Title: GPATCH11, G-patch domain containing 11, Chlorocebus sabaeus

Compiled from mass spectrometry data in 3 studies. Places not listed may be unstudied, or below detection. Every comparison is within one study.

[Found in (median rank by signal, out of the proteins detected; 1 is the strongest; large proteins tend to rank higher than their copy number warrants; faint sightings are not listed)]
- Vero E6 cells: no. 2600 of 5100 (2 studies, 1700 to 3600)
- Vero E6 cells (Chlorocebus sabaeus with Severe acute respiratory syndrome coronavirus 2): no. 3100 of 5200 (2 studies, 2500 to 3700)
- COS-7 cells: no. 4600 of 7900 (1 study)